**Homo sapiens TWIST1 Twist-related protein 1 [Q15672]**

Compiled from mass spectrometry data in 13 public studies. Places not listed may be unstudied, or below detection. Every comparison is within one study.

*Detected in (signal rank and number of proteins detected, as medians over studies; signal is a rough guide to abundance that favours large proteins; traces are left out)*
* urinary bladder | rank 860 of 1600 (1 study)
* fibroblasts | rank 2600 of 7600 (1 study)
* 1BR3-hTERT cells | rank 3400 of 7400 (1 study)
* SH-SY5Y cells | rank 4000 of 8400 (7 studies, 1500 to 6000)
* SK-N-BE(2) cells | rank 4100 of 7600 (1 study)

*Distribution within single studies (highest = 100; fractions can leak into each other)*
* SEM cells 100, KOPN-8 cells 29, KARPAS-45 cells 20, ALL-PO cells 19, down to COG-LL-317 cells 10

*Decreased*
* FT671 vs DMSO, undifferentiated [human SH-SY5Y neuroblastoma cells]: 1.8× (n=3)
* retinoic acid in 10% FBS for 6 days vs undifferentiated [human SH-SY5Y neuroblastoma cells]: 1.8× (n=3)
* retinoic acid then retinoic acid plus TPA in 10% FBS for 6 days vs undifferentiated [human SH-SY5Y neuroblastoma cells]: 1.7× (n=3)
* retinoic acid in 3% FBS for 6 days vs undifferentiated [human SH-SY5Y neuroblastoma cells]: 2.2× (n=3)
* retinoic acid then retinoic acid plus TPA in 3% FBS for 6 days vs undifferentiated [human SH-SY5Y neuroblastoma cells]: 1.7× (n=3)
* differentiation for 10 days vs undifferentiated, wild type [human SH-SY5Y neuroblastoma cells]: 2× (n=3)

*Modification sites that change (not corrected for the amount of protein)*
* K33 acetylation (Q15672): MS-275 (3 µM, 24 h) vs untreated [human HAP1 cells]: 2.1× higher (n=3)
* K33 acetylation (Q15672): catalytically inactive HDAC2 transgene vs wild type [human HAP1 cells]: 1.6× higher (n=3)
* K33 acetylation (Q15672): HDAC2 knockout with catalytically inactive HDAC2 vs wild type [human HAP1 cells]: 1.9× higher (n=3)
* K33 acetylation (Q15672): HDAC3 knockout with catalytically inactive HDAC3 vs wild type [human HAP1 cells]: 1.3× higher (n=3)